**A0A8V0XEJ0 – Ig-like domain-containing protein, Gallus gallus**

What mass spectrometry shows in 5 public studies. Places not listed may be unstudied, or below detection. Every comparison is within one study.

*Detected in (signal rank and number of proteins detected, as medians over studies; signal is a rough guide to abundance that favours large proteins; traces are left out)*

• blood plasma	#32 of 660 (1 study)
• blood serum	#7 of 29 (1 study)
• breast muscle	#87 of 400 (1 study)
• egg vitelline membrane	#67 of 120 (1 study)

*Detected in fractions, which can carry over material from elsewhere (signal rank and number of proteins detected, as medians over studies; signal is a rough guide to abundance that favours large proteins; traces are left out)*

• DT40 cells, chromatin	#250 of 4200 (1 study)